## Threonine (entries 1 to 262 of 788)

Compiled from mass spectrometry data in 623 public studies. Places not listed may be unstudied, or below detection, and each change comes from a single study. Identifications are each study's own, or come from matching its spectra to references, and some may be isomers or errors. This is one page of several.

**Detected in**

- blood plasma (Homo sapiens)  61 studies
- liver (Mus musculus)  37 studies
- blood serum (Homo sapiens)  36 studies
- blood serum (Mus musculus)  34 studies
- blood plasma (Mus musculus)  24 studies
- heart (Mus musculus)  17 studies
- urine (Homo sapiens)  14 studies
- feces (Homo sapiens)  12 studies
- feces (Mus musculus)  12 studies
- skeletal muscle (Mus musculus)  11 studies
- kidney (Mus musculus)  10 studies
- cecal contents (Mus musculus)  10 studies
- cultured cells (Escherichia coli)  9 studies
- brain (Mus musculus)  8 studies
- gastrocnemius muscle (Mus musculus)  8 studies
- cerebrospinal fluid (Homo sapiens)  7 studies
- K562 cells (Homo sapiens)  7 studies
- lung (Mus musculus)  7 studies
- liver (Rattus norvegicus)  7 studies
- MCF-7 cells (Homo sapiens)  6 studies
- blood plasma (Rattus norvegicus)  6 studies
- cultured cells (Saccharomyces cerevisiae)  6 studies
- liver (Homo sapiens)  5 studies
- red blood cells (Homo sapiens)  5 studies
- MDA-MB-231 cells (Homo sapiens)  5 studies
- bone marrow-derived macrophages (Mus musculus)  5 studies
- urine (Mus musculus)  5 studies
- hippocampus (Mus musculus)  5 studies
- feces (microbial community with Homo sapiens)  5 studies
- left ventricle (Homo sapiens)  4 studies
- retina (Mus musculus)  4 studies
- quadriceps muscle (Mus musculus)  4 studies
- cerebrospinal fluid (Mus musculus)  4 studies
- spleen (Mus musculus)  4 studies
- heart (Rattus norvegicus)  4 studies
- skeletal muscle (Bos taurus)  3 studies
- whole body (Drosophila melanogaster)  3 studies
- HEK293T cells (Homo sapiens)  3 studies
- blood (Homo sapiens)  3 studies
- skeletal muscle (Homo sapiens)  3 studies
- U2OS cells (Homo sapiens)  3 studies
- A549 cells (Homo sapiens)  3 studies
- leaf (Lactuca sativa)  3 studies
- brown adipose tissue (Mus musculus)  3 studies
- cecum (Mus musculus)  3 studies
- cortex (Mus musculus)  3 studies
- hippocampus (Rattus norvegicus)  3 studies
- blood serum (Rattus norvegicus)  3 studies
- cultured cells (Salmonella enterica)  3 studies
- cultured cells (Streptococcus mutans)  3 studies
- leaf (Zea mays)  3 studies
- shoot (Arabidopsis thaliana)  2 studies
- leaf (Arabidopsis thaliana)  2 studies
- root (Arabidopsis thaliana)  2 studies
- L1 larva (Caenorhabditis elegans)  2 studies
- larva (Danio rerio)  2 studies
- liver (Danio rerio)  2 studies
- head (Drosophila melanogaster)  2 studies
- cultured cells (Fusobacterium nucleatum)  2 studies
- breast cancer cell lines (Homo sapiens)  2 studies
- kidney cancer cell lines (Homo sapiens)  2 studies
- liver cancer cell lines (Homo sapiens)  2 studies
- prostate cancer cell lines (Homo sapiens)  2 studies
- MDA-MB-468 cells (Homo sapiens)  2 studies
- saliva (Homo sapiens)  2 studies
- vitreous humor (Homo sapiens)  2 studies
- pluripotent stem cells (Homo sapiens)  2 studies
- induced neurons (Homo sapiens)  2 studies
- PC-3 cells (Homo sapiens)  2 studies
- breast milk (Homo sapiens)  2 studies
- platelets (Homo sapiens)  2 studies
- CAR T cells (Homo sapiens)  2 studies
- HT-1080 cells (Homo sapiens)  2 studies
- A375 cells (Homo sapiens)  2 studies
- right ventricle (Homo sapiens)  2 studies
- HEK293 cells (Homo sapiens)  2 studies
- SEM cells (Homo sapiens)  2 studies
- embryo (Hordeum vulgare)  2 studies
- cecal contents (Mesocricetus auratus)  2 studies
- bone marrow (Mus musculus)  2 studies
- placenta (Mus musculus)  2 studies
- soleus muscle (Mus musculus)  2 studies
- blood (Mus musculus)  2 studies
- small intestine contents (Mus musculus)  2 studies
- cecal contents (Mus musculus with Clostridium sporogenes)  2 studies
- heart ventricle (Mus musculus)  2 studies
- CD4+ T cells (Mus musculus)  2 studies
- peritoneal macrophages (Mus musculus)  2 studies
- red blood cells (Mus musculus)  2 studies
- colon (Mus musculus)  2 studies
- CD8+ T cells (Mus musculus)  2 studies
- colon contents (Mus musculus)  2 studies
- frontal cortex (Mus musculus)  2 studies
- infected red blood cells (Plasmodium falciparum with Homo sapiens)  2 studies
- right ventricle (Rattus norvegicus)  2 studies
- cultured cells (Staphylococcus aureus)  2 studies
- feces (microbial community with Mus musculus)  2 studies
- sea ice (microbial community)  2 studies
- cultured cells (Acinetobacter johnsonii)  1 study
- cultured cells (Acinetobacter radioresistens)  1 study
- eggs (Aedes albopictus)  1 study
- edible part (Allium cepa)  1 study
- edible part (Allium sativum)  1 study
- bulb (Allium sativum)  1 study
- whole body (Apis mellifera)  1 study
- gut (Apis mellifera)  1 study
- brain (Apis mellifera)  1 study
- seedling (Arabidopsis thaliana)  1 study
- whole plant (Arabidopsis thaliana)  1 study
- seedling shoots (Arabidopsis thaliana)  1 study
- inflorescence (Arabidopsis thaliana)  1 study
- cultured cells (Auxenochlorella protothecoides)  1 study
- merozoites (Babesia divergens)  1 study
- cultured cells (Bacillus subtilis)  1 study
- cultured cells (Beauveria bassiana)  1 study
- edible part (Beta vulgaris)  1 study
- blood serum (Bos indicus)  1 study
- blood serum (Bos taurus)  1 study
- blood plasma (Bos taurus)  1 study
- uterine fluid (Bos taurus)  1 study
- hypocotyl explant (Brassica napus)  1 study
- root (Brassica napus with Plasmodiophora brassicae)  1 study
- seedling (Brassica napus with Plasmodiophora brassicae)  1 study
- leaf (Brassica nigra)  1 study
- whole animal (Caenorhabditis elegans)  1 study
- cultured cells (Candida albicans)  1 study
- duodenum (Canis lupus familiaris)  1 study
- ileum (Canis lupus familiaris)  1 study
- biceps femoris muscle (Canis lupus familiaris)  1 study
- long digital extensor muscle (Canis lupus familiaris)  1 study
- MDCK cells (Canis lupus familiaris)  1 study
- blood plasma (Canis lupus familiaris)  1 study
- feces (Canis lupus familiaris)  1 study
- blood plasma (Capra hircus)  1 study
- milk (Capra hircus)  1 study
- edible part (Capsicum annuum)  1 study
- whole larvae (Centroptilum triangulifer)  1 study
- cultured cells (Chlamydomonas reinhardtii)  1 study
- mother bulb (Corydalis yanhusuo)  1 study
- son bulb (Corydalis yanhusuo)  1 study
- embryo (Danio rerio)  1 study
- brain (Danio rerio)  1 study
- eye (Danio rerio)  1 study
- fin (Danio rerio)  1 study
- heart (Danio rerio)  1 study
- intestine (Danio rerio)  1 study
- muscle (Danio rerio)  1 study
- blood serum (Danio rerio)  1 study
- edible part (Daucus carota)  1 study
- larva (Drosophila melanogaster)  1 study
- whole body (Drosophila pseudoobscura)  1 study
- whole body (Drosophila sechellia)  1 study
- whole body (Drosophila simulans)  1 study
- larva (Duponchelia fovealis)  1 study
- larva (Duponchelia fovealis with Beauveria bassiana)  1 study
- cultured cells (Eggerthella lenta)  1 study
- feces (Felis catus)  1 study
- edible part (Fragaria x ananassa)  1 study
- fruit (Fragaria x ananassa)  1 study
- cultured cells (Fragilariopsis cylindrus)  1 study
- cultured cells (Haemophilus influenzae)  1 study
- latex (Hevea brasiliensis)  1 study
- autonomic ganglia cancer cell lines (Homo sapiens)  1 study
- biliary tract cancer cell lines (Homo sapiens)  1 study
- bone cancer cell lines (Homo sapiens)  1 study
- central nervous system cancer cell lines (Homo sapiens)  1 study
- endometrium cancer cell lines (Homo sapiens)  1 study
- haematopoietic and lymphoid cancer cell lines (Homo sapiens)  1 study
- large intestine cancer cell lines (Homo sapiens)  1 study
- lung cancer cell lines (Homo sapiens)  1 study
- esophagus cancer cell lines (Homo sapiens)  1 study
- ovary cancer cell lines (Homo sapiens)  1 study
- pancreas cancer cell lines (Homo sapiens)  1 study
- pleura cancer cell lines (Homo sapiens)  1 study
- salivary gland cancer cell lines (Homo sapiens)  1 study
- skin cancer cell lines (Homo sapiens)  1 study
- soft tissue cancer cell lines (Homo sapiens)  1 study
- stomach cancer cell lines (Homo sapiens)  1 study
- thyroid cancer cells (Homo sapiens)  1 study
- upper aerodigestive tract cancer cell lines (Homo sapiens)  1 study
- urinary tract cancer cells (Homo sapiens)  1 study
- PLC cells (Homo sapiens)  1 study
- colon (Homo sapiens)  1 study
- breast (Homo sapiens)  1 study
- scalp (Homo sapiens)  1 study
- glioblastoma stem cells (Homo sapiens)  1 study
- armpit skin surface (Homo sapiens)  1 study
- keratinocytes (Homo sapiens)  1 study
- melanoma cells (Homo sapiens)  1 study
- bone marrow plasma (Homo sapiens)  1 study
- HepG2 cells (Homo sapiens)  1 study
- AML cell lines (Homo sapiens)  1 study
- B-cell ALL cell lines (Homo sapiens)  1 study
- B-cell lymphoma cell lines (Homo sapiens)  1 study
- CML cell lines (Homo sapiens)  1 study
- Ewing sarcoma cell lines (Homo sapiens)  1 study
- T-cell ALL cell lines (Homo sapiens)  1 study
- T-cell lymphoma cell lines (Homo sapiens)  1 study
- bile duct cancer cell lines (Homo sapiens)  1 study
- chondrosarcoma cell lines (Homo sapiens)  1 study
- colorectal cancer cell lines (Homo sapiens)  1 study
- endometrial cancer cell lines (Homo sapiens)  1 study
- esophageal cancer cell lines (Homo sapiens)  1 study
- giant cell tumor cells (Homo sapiens)  1 study
- glioma cells (Homo sapiens)  1 study
- other leukemia cell lines (Homo sapiens)  1 study
- NSCLC cell lines (Homo sapiens)  1 study
- small cell lung cancer cells (Homo sapiens)  1 study
- Burkitt lymphoma cell lines (Homo sapiens)  1 study
- diffuse large B-cell lymphoma cell lines (Homo sapiens)  1 study
- Hodgkin lymphoma cell lines (Homo sapiens)  1 study
- medulloblastoma cell lines (Homo sapiens)  1 study
- melanoma cell lines (Homo sapiens)  1 study
- mesothelioma cell lines (Homo sapiens)  1 study
- multiple myeloma cells (Homo sapiens)  1 study
- neuroblastoma cell lines (Homo sapiens)  1 study
- osteosarcoma cell lines (Homo sapiens)  1 study
- ovarian cancer cell lines (Homo sapiens)  1 study
- pancreatic cancer cell lines (Homo sapiens)  1 study
- skin fibroblasts (Homo sapiens)  1 study
- foreskin (Homo sapiens)  1 study
- HTR-8/SVneo cells (Homo sapiens)  1 study
- blood serum (Homo sapiens with Plasmodium falciparum)  1 study
- feces (Homo sapiens with microbial community)  1 study
- fibroblasts (Homo sapiens)  1 study
- OVCAR-8 cells (Homo sapiens)  1 study
- NCI/ADR-RES cells (Homo sapiens)  1 study
- jejunum lumen (Homo sapiens)  1 study
- 8988T cells (Homo sapiens)  1 study
- melanoma xenograft tumor (Homo sapiens with Mus musculus)  1 study
- blood platelets (Homo sapiens)  1 study
- induced pluripotent stem cells (Homo sapiens)  1 study
- lung progenitor cells (Homo sapiens)  1 study
- HK-2 cells (Homo sapiens)  1 study
- 786-O cells (Homo sapiens)  1 study
- 786-M1A cells (Homo sapiens)  1 study
- 786-M2A cells (Homo sapiens)  1 study
- HOG cells (Homo sapiens)  1 study
- brain organoids (Homo sapiens)  1 study
- monocyte-derived macrophages (Homo sapiens)  1 study
- monocyte-derived macrophages (Homo sapiens with Leishmania donovani)  1 study
- midbrain organoids (Homo sapiens)  1 study
- intestinal lumen (Homo sapiens)  1 study
- stool (Homo sapiens)  1 study
- neutrophils (Homo sapiens)  1 study
- thyroid (Homo sapiens)  1 study
- hPSC-derived Schwann cells (Homo sapiens)  1 study
- fallopian tube epithelial cells (Homo sapiens)  1 study
- ovarian cancer cells (Homo sapiens)  1 study
- BIN-67 cells (Homo sapiens)  1 study
- UOK262 cells (Homo sapiens)  1 study
- A549 cells (Homo sapiens with Rickettsia parkeri)  1 study
- kidney perfusate (Homo sapiens)  1 study
- amniotic fluid (Homo sapiens)  1 study
- cerebellum (Homo sapiens)  1 study
- inferior temporal gyrus (Homo sapiens)  1 study
- ICC21 cells (Homo sapiens)  1 study
- prostate tumor xenograft (Homo sapiens with Mus musculus)  1 study
- colorectal cancer cells (Homo sapiens)  1 study
- esophagus (Homo sapiens)  1 study
- rectal tumor (Homo sapiens)  1 study
- KURAMOCHI cells (Homo sapiens)  1 study